Title: Proteins of human hTERT-HPNE immortalized pancreatic ductal cells

hTERT-HPNE is a human pancreatic duct-derived cell line immortalized with the telomerase catalytic subunit (hTERT) and used as a non-cancerous comparison for pancreatic cancer lines. Whole-cell lysates were analysed by label-free shotgun LC-MS/MS on an ion-trap instrument, and proteins were quantified by spectral counting. The cells were grown in the medium recommended by the supplier.

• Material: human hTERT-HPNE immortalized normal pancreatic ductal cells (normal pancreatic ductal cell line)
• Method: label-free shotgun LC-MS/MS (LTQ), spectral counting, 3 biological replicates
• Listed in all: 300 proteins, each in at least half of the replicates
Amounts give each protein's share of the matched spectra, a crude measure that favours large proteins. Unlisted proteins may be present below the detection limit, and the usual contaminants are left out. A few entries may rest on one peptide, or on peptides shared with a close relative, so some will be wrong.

Vimentin (VIM): 3.3%; Actin, cytoplasmic 1 (ACTB): 2.4%; Myosin-9 (MYH9): 2.3%; Fibronectin (FN1): 2%; Filamin-A (FLNA): 1.6%; Pyruvate kinase PKM (PKM): 1.5%; Tubulin beta chain (TUBB): 1.4%; Actin, aortic smooth muscle (ACTA2): 1.4%; Tubulin beta-4B chain (TUBB4B): 1.4%; Annexin A2 (ANXA2): 1.2%; Tubulin alpha-1B chain (TUBA1B): 1.2%; Glyceraldehyde-3-phosphate dehydrogenase (GAPDH): 1.2%; Tubulin alpha-1A chain (TUBA1A): 1.2%; Tubulin beta-2A chain (TUBB2A): 1.2%; Heat shock protein HSP 90-beta (HSP90AB1): 1.1%; Tubulin beta-4A chain (TUBB4A): 1.1%; Beta-actin-like protein 2 (ACTBL2): 0.95%; Heat shock protein HSP 90-alpha (HSP90AA1): 0.93%.
Alpha-actinin-1 (ACTN1): 0.91%; Heat shock cognate 71 kDa protein (HSPA8): 0.91%; Tubulin alpha-3C chain (TUBA3C): 0.88%; Alpha-actinin-4 (ACTN4): 0.88%; Putative annexin A2-like protein (ANXA2P2): 0.86%; Tubulin beta-3 chain (TUBB3): 0.84%; Tubulin alpha-4A chain (TUBA4A): 0.82%; Elongation factor 2 (EEF2): 0.77%; Tubulin alpha-1C chain (TUBA1C): 0.76%; 78 kDa glucose-regulated protein (HSPA5): 0.71%; POTE ankyrin domain family member E (POTEE): 0.69%; Galectin-1 (LGALS1): 0.69%; Transgelin (TAGLN): 0.69%; Moesin (MSN): 0.68%; Tropomyosin alpha-4 chain (TPM4): 0.66%; Prelamin-A/C (LMNA): 0.66%; Tubulin alpha-3E chain (TUBA3E): 0.62%; Neuroblast differentiation-associated protein AHNAK (AHNAK): 0.62%.
Annexin A1 (ANXA1): 0.62%; Fructose-bisphosphate aldolase A (ALDOA): 0.6%; Tubulin beta-6 chain (TUBB6): 0.6%; POTE ankyrin domain family member F (POTEF): 0.58%; Elongation factor 1-alpha 1 (EEF1A1): 0.56%; Tropomyosin beta chain (TPM2): 0.53%; Alpha-enolase (ENO1): 0.53%; Profilin-1 (PFN1): 0.53%; Endoplasmin (HSP90B1): 0.53%; Histone H4 (H4C1): 0.51%; Plectin (PLEC): 0.51%; Peptidyl-prolyl cis-trans isomerase A (PPIA): 0.49%; Tubulin beta-8 chain (TUBB8): 0.49%; Tropomyosin alpha-1 chain (TPM1): 0.46%; Protein disulfide-isomerase (P4HB): 0.46%; POTE ankyrin domain family member I (POTEI): 0.46%; Tropomyosin alpha-3 chain (TPM3): 0.44%; Tubulin alpha-8 chain (TUBA8): 0.44%.
14-3-3 protein zeta/delta (YWHAZ): 0.44%; Tubulin beta-8 chain-like protein LOC260334 (TBB8L_HUMAN): 0.44%; Putative beta-actin-like protein 3 (POTEKP): 0.42%; Elongation factor 1-alpha 2 (EEF1A2): 0.42%; Peroxiredoxin-1 (PRDX1): 0.42%; Serpin H1 (SERPINH1): 0.4%; L-lactate dehydrogenase A chain (LDHA): 0.4%; Myosin-11 (MYH11): 0.4%; Histone H2B type 1-L (H2BC13): 0.38%; Myosin-14 (MYH14): 0.38%; Keratin, type II cytoskeletal 8 (KRT8): 0.37%; POTE ankyrin domain family member J (POTEJ): 0.37%; Plasminogen activator inhibitor 1 (SERPINE1): 0.36%; Triosephosphate isomerase (TPI1): 0.35%; Protein disulfide-isomerase A3 (PDIA3): 0.35%; Nucleoside diphosphate kinase B (NME2): 0.35%; Histone H2B type 1-H (H2BC9): 0.33%; Transgelin-2 (TAGLN2): 0.33%.
Annexin A5 (ANXA5): 0.33%; Myosin-10 (MYH10): 0.33%; Heat shock protein beta-1 (HSPB1): 0.31%; Myosin light polypeptide 6 (MYL6): 0.31%; Heat shock-related 70 kDa protein 2 (HSPA2): 0.31%; Annexin A6 (ANXA6): 0.29%; Protein S100-A11 (S100A11): 0.29%; Putative heat shock protein HSP 90-beta-3 (HSP90AB3P): 0.29%; Keratin, type II cytoskeletal 7 (KRT7): 0.29%; Histone H2B type 3-B (H2BC26): 0.29%; Histone H2B type 1-B (H2BC3): 0.28%; Ezrin (EZR): 0.27%; Large ribosomal subunit protein uL4 (RPL4): 0.27%; Guanine nucleotide-binding protein subunit beta-2-like 1 (GNB2L1): 0.27%; 60 kDa heat shock protein, mitochondrial (HSPD1): 0.27%; Nucleoside diphosphate kinase A (NME1): 0.27%; Small ribosomal subunit protein uS5 (RPS2): 0.27%; L-lactate dehydrogenase B chain (LDHB): 0.26%.
LIM and SH3 domain protein 1 (LASP1): 0.26%; Small ribosomal subunit protein eS1 (RPS3A): 0.26%; Phosphoglycerate kinase 1 (PGK1): 0.26%; Eukaryotic initiation factor 4A-I (EIF4A1): 0.26%; ADP-ribosylation factor 4 (ARF4): 0.26%; 14-3-3 protein beta/alpha (YWHAB): 0.26%; Caldesmon (CALD1): 0.26%; Calreticulin (CALR): 0.25%; Small ribosomal subunit protein uS8 (RPS15A): 0.24%; ATP synthase F(1) complex subunit alpha, mitochondrial (ATP5F1A): 0.24%; Chloride intracellular channel protein 1 (CLIC1): 0.24%; ATP synthase F(1) complex subunit beta, mitochondrial (ATP5F1B): 0.24%; Desmin (DES): 0.24%; Putative heat shock protein HSP 90-alpha A4 (HSP90AA4P): 0.24%; Heat shock protein HSP 90-alpha A2 (HSP90AA2P): 0.24%; Clathrin heavy chain 1 (CLTC): 0.23%; Peroxiredoxin-6 (PRDX6): 0.22%; Alpha-actinin-2 (ACTN2): 0.22%.
14-3-3 protein epsilon (YWHAE): 0.22%; 14-3-3 protein theta (YWHAQ): 0.22%; Putative heat shock protein HSP 90-beta 2 (HSP90AB2P): 0.22%; Histone H2A type 1-D (H2AC7): 0.22%; 14-3-3 protein gamma (YWHAG): 0.22%; Large ribosomal subunit protein uL3 (RPL3): 0.2%; Putative histone H2B type 2-C (H2BC20P): 0.2%; Large ribosomal subunit protein uL5 (RPL11): 0.2%; Cofilin-1 (CFL1): 0.2%; 14-3-3 protein eta (YWHAH): 0.2%; Histone H2B type 1-A (H2BC1): 0.2%; Fatty acid synthase (FASN): 0.2%; Filamin-B (FLNB): 0.2%; Small ribosomal subunit protein uS2 (RPSA): 0.2%; Heterogeneous nuclear ribonucleoprotein K (HNRNPK): 0.2%; Transketolase (TKT): 0.2%; Phosphoglycerate mutase 1 (PGAM1): 0.2%; Histone H2A type 1-C (H2AC6): 0.2%.
Elongation factor 1-gamma (EEF1G): 0.18%; Peptidyl-prolyl cis-trans isomerase B (PPIB): 0.18%; Stathmin (STMN1): 0.18%; Cytoskeleton-associated protein 4 (CKAP4): 0.18%; Heat shock 70 kDa protein 1-like (HSPA1L): 0.18%; Small ribosomal subunit protein uS13 (RPS18): 0.18%; Eukaryotic translation initiation factor 5A-1 (EIF5A): 0.18%; Collagen alpha-1(I) chain (COL1A1): 0.18%; Putative nucleoside diphosphate kinase (NME2P1): 0.18%; Vinculin (VCL): 0.17%; Talin-1 (TLN1): 0.17%; Heat shock 70 kDa protein 6 (HSPA6): 0.17%; Small ribosomal subunit protein uS4 (RPS9): 0.17%; Alpha-actinin-3 (ACTN3): 0.16%; Rab GDP dissociation inhibitor beta (GDI2): 0.16%; Heterogeneous nuclear ribonucleoprotein M (HNRNPM): 0.16%; Gelsolin (GSN): 0.16%; Heterogeneous nuclear ribonucleoproteins A2/B1 (HNRNPA2B1): 0.16%.
Nucleophosmin (NPM1): 0.16%; Putative ribosomal protein uL10-like (RPLP0P6): 0.16%; Histone H2A type 1-B/E (H2AC4): 0.16%; Ras-related protein Rab-1B (RAB1B): 0.15%; ADP/ATP translocase 2 (SLC25A5): 0.15%; Small ribosomal subunit protein uS3 (RPS3): 0.15%; Histone H2A type 1-A (H2AC1): 0.15%; Reticulon-4 (RTN4): 0.15%; Large ribosomal subunit protein P2 (RPLP2): 0.15%; Large ribosomal subunit protein uL30 (RPL7): 0.15%; Eukaryotic initiation factor 4A-II (EIF4A2): 0.15%; WD repeat-containing protein 1 (WDR1): 0.15%; Protein disulfide-isomerase A6 (PDIA6): 0.15%; Tubulin beta-1 chain (TUBB1): 0.15%; Large ribosomal subunit protein eL6 (RPL6): 0.15%; Macrophage migration inhibitory factor (MIF): 0.15%; Rho-related GTP-binding protein RhoC (RHOC): 0.15%; Large ribosomal subunit protein eL18 (RPL18): 0.14%.
Ras-related protein Rab-1A (RAB1A): 0.13%; Small ribosomal subunit protein eS19 (RPS19): 0.13%; Heat shock 70 kDa protein 1A/1B (HSPA1A): 0.13%; Glial fibrillary acidic protein (GFAP): 0.13%; Large ribosomal subunit protein uL2 (RPL8): 0.13%; Actin-related protein 2/3 complex subunit 4 (ARPC4): 0.13%; Large ribosomal subunit protein eL8 (RPL7A): 0.13%; Small ribosomal subunit protein uS9 (RPS16): 0.13%; GTP-binding nuclear protein Ran (RAN): 0.13%; Small ribosomal subunit protein eS4, X isoform (RPS4X): 0.13%; Transforming protein RhoA (RHOA): 0.13%; Small ribosomal subunit protein eS25 (RPS25): 0.13%; Rho GDP-dissociation inhibitor 1 (ARHGDIA): 0.13%; Small ribosomal subunit protein uS17 (RPS11): 0.13%; Heterogeneous nuclear ribonucleoproteins C1/C2 (HNRNPC): 0.13%; ADP-ribosylation factor 1 (ARF1): 0.13%; Protein-glutamine gamma-glutamyltransferase 2 (TGM2): 0.11%; Large ribosomal subunit protein eL24 (RPL24): 0.11%.
Histone H2A.V (H2AZ2): 0.11%; Carbonyl reductase [NADPH] 1 (CBR1): 0.11%; CD44 antigen (CD44): 0.11%; Major vault protein (MVP): 0.11%; Small ribosomal subunit protein eS12 (RPS12): 0.11%; Stathmin-2 (STMN2): 0.11%; Metallothionein-2 (MT2A): 0.11%; Tubulin alpha chain-like 3 (TUBAL3): 0.11%; Metallothionein-1G (MT1G): 0.11%; Eukaryotic translation initiation factor 5A-1-like (EIF5AL1): 0.11%; Poly(rC)-binding protein 1 (PCBP1): 0.11%; Myosin light chain 6B (MYL6B): 0.11%; Ras-related protein Rab-10 (RAB10): 0.11%; 10 kDa heat shock protein, mitochondrial (HSPE1): 0.11%; SH3 domain-binding glutamic acid-rich-like protein 3 (SH3BGRL3): 0.11%; Elongation factor 1-delta (EEF1D): 0.11%; Thioredoxin (TXN): 0.11%; Peroxiredoxin-4 (PRDX4): 0.11%.
Heterogeneous nuclear ribonucleoprotein H (HNRNPH1): 0.092%; Heterogeneous nuclear ribonucleoprotein U (HNRNPU): 0.092%; Small ribosomal subunit protein eS7 (RPS7): 0.092%; Alpha-internexin (INA): 0.091%; CD59 glycoprotein (CD59): 0.091%; Large ribosomal subunit protein eL15 (RPL15): 0.091%; Transitional endoplasmic reticulum ATPase (VCP): 0.091%; Large ribosomal subunit protein uL18 (RPL5): 0.091%; Integrin beta-1 (ITGB1): 0.091%; Glutathione S-transferase P (GSTP1): 0.091%; Adenylyl cyclase-associated protein 1 (CAP1): 0.091%; T-complex protein 1 subunit gamma (CCT3): 0.091%; Translationally-controlled tumor protein (TPT1): 0.091%; Calpain-2 catalytic subunit (CAPN2): 0.091%; Perilipin-3 (PLIN3): 0.091%; Putative endoplasmin-like protein (HSP90B2P): 0.091%; Transaldolase (TALDO1): 0.09%; Poly(rC)-binding protein 2 (PCBP2): 0.074%.
Histone H3.3 (H3-3A): 0.074%; Fructose-bisphosphate aldolase C (ALDOC): 0.074%; Plastin-3 (PLS3): 0.074%; Peptidyl-prolyl cis-trans isomerase A-like 4A (PPIAL4A): 0.074%; Elongation factor 1-beta (EEF1B2): 0.074%; Cofilin-2 (CFL2): 0.074%; Heat shock protein 75 kDa, mitochondrial (TRAP1): 0.074%; Calnexin (CANX): 0.074%; Calumenin (CALU): 0.074%; Small ribosomal subunit protein eS21 (RPS21): 0.074%; Heat shock protein beta-6 (HSPB6): 0.074%; Ribosomal protein eS27-like (RPS27L): 0.074%; Small ribosomal subunit protein eS8 (RPS8): 0.074%; Importin subunit beta-1 (KPNB1): 0.074%; Actin-related protein 2 (ACTR2): 0.073%; T-complex protein 1 subunit alpha (TCP1): 0.073%; Neutral alpha-glucosidase AB (GANAB): 0.073%; Rab GDP dissociation inhibitor alpha (GDI1): 0.073%.
Peroxiredoxin-2 (PRDX2): 0.073%; Small ribosomal subunit protein uS12 (RPS23): 0.073%; Large ribosomal subunit protein eL13 (RPL13): 0.073%; Putative ribosomal protein eS26-like (RPS26P11): 0.073%; T-complex protein 1 subunit zeta (CCT6A): 0.073%; Large ribosomal subunit protein eL43 (RPL37A): 0.073%; Large ribosomal subunit protein eL27 (RPL27): 0.073%; Large ribosomal subunit protein uL1 (RPL10A): 0.073%; Phosphoglycerate kinase 2 (PGK2): 0.073%; Dolichyl-diphosphooligosaccharide--protein glycosyltransferase subunit 1 (RPN1): 0.073%; Beta-enolase (ENO3): 0.073%; Stress-70 protein, mitochondrial (HSPA9): 0.073%; Metallothionein-1E (MT1E): 0.073%; T-complex protein 1 subunit delta (CCT4): 0.073%; Large ribosomal subunit protein uL29 (RPL35): 0.072%; Small ribosomal subunit protein eS4, Y isoform 1 (RPS4Y1): 0.072%; Myosin regulatory light chain 12A (MYL12A): 0.072%; Large ribosomal subunit protein eL19 (RPL19): 0.072%.
Parkinson disease protein 7 (PARK7): 0.056%; Carbonyl reductase [NADPH] 3 (CBR3): 0.056%; Trypsin-3 (PRSS3): 0.056%; Calpain small subunit 1 (CAPNS1): 0.056%; Large ribosomal subunit protein eL20 (RPL18A): 0.055%; Large ribosomal subunit protein eL38 (RPL38): 0.055%; Large ribosomal subunit protein uL13 (RPL13A): 0.055%; ADP/ATP translocase 1 (SLC25A4): 0.055%; Large ribosomal subunit protein eL30 (RPL30): 0.055%; Non-selective voltage-gated ion channel VDAC2 (VDAC2): 0.055%; Putative heat shock 70 kDa protein 7 (HSPA7): 0.055%; Adenosylhomocysteinase (AHCY): 0.055%; Collagen alpha-3(VI) chain (COL6A3): 0.055%; Coronin-1C (CORO1C): 0.055%; Serpin I2 (SERPINI2): 0.055%; Ubiquitin carboxyl-terminal hydrolase isozyme L1 (UCHL1): 0.055%; Large ribosomal subunit protein uL11 (RPL12): 0.055%; Large ribosomal subunit protein uL24 (RPL26): 0.055%.
Caveolin-1 (CAV1): 0.055%; Importin-5 (IPO5): 0.055%; Tripartite motif-containing protein 10 (TRIM10): 0.055%; Keratin, type I cytoskeletal 18 (KRT18): 0.055%; Ras-related protein Rab-5C (RAB5C): 0.055%; Vesicle-trafficking protein SEC22b (SEC22B): 0.055%; Metallothionein-1A (MT1A): 0.055%; Ras-related protein Rab-12 (RAB12): 0.055%; Histone H3.3C (H3-5): 0.055%; Stathmin-4 (STMN4): 0.055%; Poly(rC)-binding protein 3 (PCBP3): 0.055%; Putative L-aspartate dehydrogenase (ASPDH): 0.055%; Myosin-13 (MYH13): 0.055%; Small ribosomal subunit protein uS11 (RPS14): 0.055%; UDP-glucose 6-dehydrogenase (UGDH): 0.055%; Ras-related protein Rab-13 (RAB13): 0.055%; Tropomodulin-2 (TMOD2): 0.055%; Thymosin beta-10 (TMSB10): 0.055%.
L-lactate dehydrogenase A-like 6A (LDHAL6A): 0.055%; Pyruvate kinase PKLR (PKLR): 0.055%; Myosin light chain 1/3, skeletal muscle isoform (MYL1): 0.055%; Protein S100-A10 (S100A10): 0.054%; Cytoplasmic dynein 1 heavy chain 1 (DYNC1H1): 0.054%; Glutathione S-transferase omega-1 (GSTO1): 0.054%; Heterogeneous nuclear ribonucleoprotein D0 (HNRNPD): 0.054%; Fibulin-1 (FBLN1): 0.054%; ATP-citrate synthase (ACLY): 0.054%; T-complex protein 1 subunit theta (CCT8): 0.054%; Clathrin heavy chain 2 (CLTCL1): 0.054%; Myoferlin (MYOF): 0.054%.

Vimentin, cytoplasmic actin, myosin-9, fibronectin and filamin-A lead the list, a cytoskeletal and matrix-rich profile, and no keratins rank among the most abundant proteins. Mesenchymal markers (vimentin, fibronectin, transgelin) therefore outrank ductal epithelial markers, so these cells are less epithelial than their ductal origin suggests. The POTE proteins most likely reflect peptides shared with cytoplasmic actins; the smooth muscle actin may partly do so too, though with transgelin it may also reflect genuine smooth-muscle-like features.